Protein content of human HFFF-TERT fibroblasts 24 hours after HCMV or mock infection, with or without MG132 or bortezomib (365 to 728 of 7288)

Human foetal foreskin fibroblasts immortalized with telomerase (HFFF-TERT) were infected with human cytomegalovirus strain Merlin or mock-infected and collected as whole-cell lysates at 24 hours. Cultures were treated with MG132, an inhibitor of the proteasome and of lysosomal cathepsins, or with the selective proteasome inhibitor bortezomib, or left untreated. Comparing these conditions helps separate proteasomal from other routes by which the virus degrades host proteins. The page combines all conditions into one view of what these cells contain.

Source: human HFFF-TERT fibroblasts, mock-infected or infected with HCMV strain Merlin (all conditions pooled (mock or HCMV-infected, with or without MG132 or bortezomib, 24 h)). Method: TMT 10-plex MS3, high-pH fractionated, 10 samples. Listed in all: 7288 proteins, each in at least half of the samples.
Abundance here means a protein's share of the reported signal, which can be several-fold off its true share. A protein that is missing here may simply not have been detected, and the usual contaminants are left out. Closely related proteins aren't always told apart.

gene,organism,abundance (%)
RPL18A,Homo sapiens,0.048
EIF4G2,Homo sapiens,0.048
TOP2B,Homo sapiens,0.048
UPF1,Homo sapiens,0.048
UL83,Human cytomegalovirus,0.047
ERC1,Homo sapiens,0.047
FABP3,Homo sapiens,0.047
USP7,Homo sapiens,0.047
TARS1,Homo sapiens,0.047
WARS1,Homo sapiens,0.047
NQO1,Homo sapiens,0.047
ECPAS,Homo sapiens,0.047
TRIP11,Homo sapiens,0.047
GLG1,Homo sapiens,0.047
IKBIP,Homo sapiens,0.046
ACO2,Homo sapiens,0.046
DIAPH1,Homo sapiens,0.046
FBN2,Homo sapiens,0.046
MARCKS,Homo sapiens,0.046
TNS3,Homo sapiens,0.046
CLIC1,Homo sapiens,0.046
NIBAN1,Homo sapiens,0.045
IARS1,Homo sapiens,0.045
HP1BP3,Homo sapiens,0.045
DDX5,Homo sapiens,0.045
ROCK1,Homo sapiens,0.045
RUVBL1,Homo sapiens,0.045
EIF3L,Homo sapiens,0.045
TFRC,Homo sapiens,0.045
ESYT1,Homo sapiens,0.045
TXNRD1,Homo sapiens,0.045
HNRNPDL,Homo sapiens,0.045
UGGT1,Homo sapiens,0.045
RAB7A,Homo sapiens,0.045
DNM1L,Homo sapiens,0.045
LAMC1,Homo sapiens,0.045
EIF4B,Homo sapiens,0.044
EIF4A2,Homo sapiens,0.044
IGF2R,Homo sapiens,0.044
RPS16,Homo sapiens,0.044
UBE2N,Homo sapiens,0.044
USP9X,Homo sapiens,0.044
RDX,Homo sapiens,0.044
VDAC1,Homo sapiens,0.044
RBMX,Homo sapiens,0.044
RPL34,Homo sapiens,0.044
SMCHD1,Homo sapiens,0.044
GART,Homo sapiens,0.044
EIF3I,Homo sapiens,0.044
TPM1,Homo sapiens,0.044
AHNAK2,Homo sapiens,0.044
DARS1,Homo sapiens,0.043
ATP5F1C,Homo sapiens,0.043
AKR1B1,Homo sapiens,0.043
MYO9B,Homo sapiens,0.043
PSMD11,Homo sapiens,0.043
PSMD14,Homo sapiens,0.043
CHD4,Homo sapiens,0.043
PDLIM1,Homo sapiens,0.043
NAP1L1,Homo sapiens,0.043
NOMO2,Homo sapiens,0.043
EIF3D,Homo sapiens,0.043
PPA1,Homo sapiens,0.043
VAT1,Homo sapiens,0.043
PCMT1,Homo sapiens,0.043
S100A10,Homo sapiens,0.043
UBA6,Homo sapiens,0.043
RAI14,Homo sapiens,0.043
PALM2AKAP2,Homo sapiens,0.043
POLR2A,Homo sapiens,0.043
CARS1,Homo sapiens,0.043
PARK7,Homo sapiens,0.042
HK1,Homo sapiens,0.042
CDC37,Homo sapiens,0.042
GPI,Homo sapiens,0.042
TWF1,Homo sapiens,0.042
SEC23A,Homo sapiens,0.042
GOLGA3,Homo sapiens,0.042
GTF2I,Homo sapiens,0.042
HNRNPD,Homo sapiens,0.042
CSRP1,Homo sapiens,0.042
SAE1,Homo sapiens,0.042
DNAJA2,Homo sapiens,0.042
SCP2,Homo sapiens,0.042
LAP3,Homo sapiens,0.042
PCBP2,Homo sapiens,0.042
RACK1,Homo sapiens,0.042
DLD,Homo sapiens,0.041
CAVIN3,Homo sapiens,0.041
PSMD3,Homo sapiens,0.041
HADHB,Homo sapiens,0.041
CAD,Homo sapiens,0.041
RPL15,Homo sapiens,0.041
ANXA4,Homo sapiens,0.041
SUPT16H,Homo sapiens,0.041
ALDH1L2,Homo sapiens,0.041
BASP1,Homo sapiens,0.041
MCM4,Homo sapiens,0.041
RSU1,Homo sapiens,0.041
SF3A1,Homo sapiens,0.041
RPLP0,Homo sapiens,0.041
RPL10A,Homo sapiens,0.04
FAM114A1,Homo sapiens,0.04
SVIL,Homo sapiens,0.04
USO1,Homo sapiens,0.04
SERPINB6,Homo sapiens,0.04
UL135,Human cytomegalovirus,0.04
RPL30,Homo sapiens,0.04
PDCD11,Homo sapiens,0.04
TJP1,Homo sapiens,0.04
MCM6,Homo sapiens,0.04
SPAG9,Homo sapiens,0.04
FHL1,Homo sapiens,0.04
S100A11,Homo sapiens,0.04
EIF3B,Homo sapiens,0.04
SF3B3,Homo sapiens,0.04
FAT1,Homo sapiens,0.039
TP53BP1,Homo sapiens,0.039
RPL35A,Homo sapiens,0.039
RPL31,Homo sapiens,0.039
LMAN1,Homo sapiens,0.039
SNRPD2,Homo sapiens,0.039
NUP153,Homo sapiens,0.039
CUL4B,Homo sapiens,0.039
OLA1,Homo sapiens,0.039
CSE1L,Homo sapiens,0.039
ALDH18A1,Homo sapiens,0.039
UL123,Human cytomegalovirus,0.039
RPS17,Homo sapiens,0.039
DNAJA1,Homo sapiens,0.039
CSPG4,Homo sapiens,0.039
COTL1,Homo sapiens,0.039
CRTAP,Homo sapiens,0.039
SLC25A24,Homo sapiens,0.039
BCLAF1,Homo sapiens,0.039
BTF3,Homo sapiens,0.039
YWHAH,Homo sapiens,0.039
RAB1A,Homo sapiens,0.039
ARPC3,Homo sapiens,0.038
RPL19,Homo sapiens,0.038
TPP2,Homo sapiens,0.038
NARS1,Homo sapiens,0.038
VARS1,Homo sapiens,0.038
GLOD4,Homo sapiens,0.038
BAZ1B,Homo sapiens,0.038
H2AX,Homo sapiens,0.038
PITRM1,Homo sapiens,0.038
SSRP1,Homo sapiens,0.038
RPL6,Homo sapiens,0.038
MAGED2,Homo sapiens,0.038
RSL1D1,Homo sapiens,0.038
ABCF1,Homo sapiens,0.038
CBR1,Homo sapiens,0.038
DNMT1,Homo sapiens,0.038
PNN,Homo sapiens,0.038
KLC1,Homo sapiens,0.038
RPL28,Homo sapiens,0.038
SERBP1,Homo sapiens,0.038
YWHAG,Homo sapiens,0.038
VASP,Homo sapiens,0.038
EHD1,Homo sapiens,0.038
AKAP12,Homo sapiens,0.038
TNPO1,Homo sapiens,0.038
CNDP2,Homo sapiens,0.037
TCOF1,Homo sapiens,0.037
ITGA5,Homo sapiens,0.037
ITGA1,Homo sapiens,0.037
KPNB1,Homo sapiens,0.037
RPS19,Homo sapiens,0.037
EIF2S3,Homo sapiens,0.037
SMARCC2,Homo sapiens,0.037
SEC24D,Homo sapiens,0.037
EIF5A,Homo sapiens,0.037
HLA-A,Homo sapiens,0.037
HNRNPH1,Homo sapiens,0.037
USP5,Homo sapiens,0.037
H1-3,Homo sapiens,0.037
HSPE1,Homo sapiens,0.037
ATXN2L,Homo sapiens,0.037
PSAP,Homo sapiens,0.037
PSMA6,Homo sapiens,0.037
AIMP1,Homo sapiens,0.037
RNF213,Homo sapiens,0.037
NAPG,Homo sapiens,0.037
STK10,Homo sapiens,0.037
TARDBP,Homo sapiens,0.037
LRRFIP1,Homo sapiens,0.037
WASHC2A,Homo sapiens,0.037
CLIP2,Homo sapiens,0.037
STOM,Homo sapiens,0.037
PPFIBP1,Homo sapiens,0.037
TMED10,Homo sapiens,0.037
CRYBG1,Homo sapiens,0.037
NIBAN2,Homo sapiens,0.037
PHLDB1,Homo sapiens,0.037
METAP2,Homo sapiens,0.036
RANGAP1,Homo sapiens,0.036
OPTN,Homo sapiens,0.036
FKBP5,Homo sapiens,0.036
PAFAH1B1,Homo sapiens,0.036
EIF4A1,Homo sapiens,0.036
SEC23IP,Homo sapiens,0.036
TUBB,Homo sapiens,0.036
EIF5,Homo sapiens,0.036
AKR1A1,Homo sapiens,0.036
RPS4Y1,Homo sapiens,0.036
FUBP1,Homo sapiens,0.036
LARP1,Homo sapiens,0.036
ACAA2,Homo sapiens,0.036
FYCO1,Homo sapiens,0.036
RPL26,Homo sapiens,0.036
ACAT1,Homo sapiens,0.036
IMPDH2,Homo sapiens,0.036
CTSB,Homo sapiens,0.036
TXNL1,Homo sapiens,0.036
LUZP1,Homo sapiens,0.036
HDGF,Homo sapiens,0.036
ILF2,Homo sapiens,0.035
MTDH,Homo sapiens,0.035
UAP1,Homo sapiens,0.035
CACYBP,Homo sapiens,0.035
MTHFD1L,Homo sapiens,0.035
RPS4X,Homo sapiens,0.035
CAPN1,Homo sapiens,0.035
SMARCA1,Homo sapiens,0.035
RPS13,Homo sapiens,0.035
HNRNPAB,Homo sapiens,0.035
IDH2,Homo sapiens,0.035
SUPT6H,Homo sapiens,0.035
H1-5,Homo sapiens,0.035
LMOD1,Homo sapiens,0.035
UBA2,Homo sapiens,0.035
RAN,Homo sapiens,0.035
SWAP70,Homo sapiens,0.035
G3BP1,Homo sapiens,0.035
LPP,Homo sapiens,0.035
ASNS,Homo sapiens,0.035
BZW1,Homo sapiens,0.034
RPS7,Homo sapiens,0.034
SRP14,Homo sapiens,0.034
SKIC3,Homo sapiens,0.034
RAD50,Homo sapiens,0.034
PSMA5,Homo sapiens,0.034
FBN1,Homo sapiens,0.034
MYO5A,Homo sapiens,0.034
UBAP2L,Homo sapiens,0.034
ERP29,Homo sapiens,0.034
ALDH7A1,Homo sapiens,0.034
PREP,Homo sapiens,0.034
HECTD1,Homo sapiens,0.034
MAP2K2,Homo sapiens,0.034
UBXN4,Homo sapiens,0.034
ABCE1,Homo sapiens,0.034
SRP72,Homo sapiens,0.034
ARHGEF2,Homo sapiens,0.034
AKAP13,Homo sapiens,0.034
MPRIP,Homo sapiens,0.034
KHDRBS1,Homo sapiens,0.034
CAPRIN1,Homo sapiens,0.034
HCFC1,Homo sapiens,0.034
PACSIN2,Homo sapiens,0.034
PDIA6,Homo sapiens,0.034
RPL27,Homo sapiens,0.034
AP2M1,Homo sapiens,0.034
DLST,Homo sapiens,0.034
POR,Homo sapiens,0.033
GBE1,Homo sapiens,0.033
MYL12B,Homo sapiens,0.033
YWHAB,Homo sapiens,0.033
RPN2,Homo sapiens,0.033
PSMA4,Homo sapiens,0.033
TOMM70,Homo sapiens,0.033
PDS5A,Homo sapiens,0.033
SAFB,Homo sapiens,0.033
DNAJB1,Homo sapiens,0.033
IDE,Homo sapiens,0.033
CCDC47,Homo sapiens,0.033
PGM1,Homo sapiens,0.033
EEF1B2,Homo sapiens,0.033
GLUD1,Homo sapiens,0.033
WNT5A,Homo sapiens,0.033
PTGS1,Homo sapiens,0.033
DDX18,Homo sapiens,0.033
MYBBP1A,Homo sapiens,0.033
CCAR2,Homo sapiens,0.033
UBTF,Homo sapiens,0.033
P4HA2,Homo sapiens,0.033
NUP98,Homo sapiens,0.033
AP3B1,Homo sapiens,0.033
DHX15,Homo sapiens,0.033
MCM5,Homo sapiens,0.033
SMC2,Homo sapiens,0.033
DECR1,Homo sapiens,0.033
IFIT1,Homo sapiens,0.033
MDH1,Homo sapiens,0.033
LRPAP1,Homo sapiens,0.033
GMPS,Homo sapiens,0.033
SYNE2,Homo sapiens,0.032
IFIT3,Homo sapiens,0.032
SLTM,Homo sapiens,0.032
RCN1,Homo sapiens,0.032
MAT2A,Homo sapiens,0.032
AIFM1,Homo sapiens,0.032
FKBP9,Homo sapiens,0.032
SNX9,Homo sapiens,0.032
ADH1B,Homo sapiens,0.032
PRPF6,Homo sapiens,0.032
ARPC2,Homo sapiens,0.032
EIF3H,Homo sapiens,0.032
LRRC59,Homo sapiens,0.032
SUPT5H,Homo sapiens,0.032
FBLN2,Homo sapiens,0.032
CEP170,Homo sapiens,0.032
MYO1B,Homo sapiens,0.032
MACROH2A1,Homo sapiens,0.032
PARP4,Homo sapiens,0.032
CHMP2B,Homo sapiens,0.032
UFL1,Homo sapiens,0.032
PTPN11,Homo sapiens,0.032
EIF3E,Homo sapiens,0.032
DNAJC7,Homo sapiens,0.032
RO60,Homo sapiens,0.032
ATP5PD,Homo sapiens,0.032
STXBP3,Homo sapiens,0.032
OGDH,Homo sapiens,0.032
DEK,Homo sapiens,0.032
HOOK3,Homo sapiens,0.031
RPS11,Homo sapiens,0.031
CNOT1,Homo sapiens,0.031
BAG3,Homo sapiens,0.031
PDS5B,Homo sapiens,0.031
SRRT,Homo sapiens,0.031
PSAT1,Homo sapiens,0.031
RAB3GAP1,Homo sapiens,0.031
SBDS,Homo sapiens,0.031
PSMA7,Homo sapiens,0.031
MYO6,Homo sapiens,0.031
DOCK7,Homo sapiens,0.031
CHMP2A,Homo sapiens,0.031
ARFGEF1,Homo sapiens,0.031
CLASP1,Homo sapiens,0.031
TACC1,Homo sapiens,0.031
RPS23,Homo sapiens,0.031
VPS4B,Homo sapiens,0.031
PSMC6,Homo sapiens,0.031
MYO18A,Homo sapiens,0.031
GOT2,Homo sapiens,0.031
AP3D1,Homo sapiens,0.031
ESD,Homo sapiens,0.031
MYL6B,Homo sapiens,0.03
COL5A1,Homo sapiens,0.03
ACSL4,Homo sapiens,0.03
LAMB1,Homo sapiens,0.03
MCM7,Homo sapiens,0.03
HGS,Homo sapiens,0.03
CAPG,Homo sapiens,0.03
TGM2,Homo sapiens,0.03
TMX3,Homo sapiens,0.03
DBN1,Homo sapiens,0.03
VDAC2,Homo sapiens,0.03
ACSL3,Homo sapiens,0.03
LRRC47,Homo sapiens,0.03
RAC1,Homo sapiens,0.03
SQOR,Homo sapiens,0.03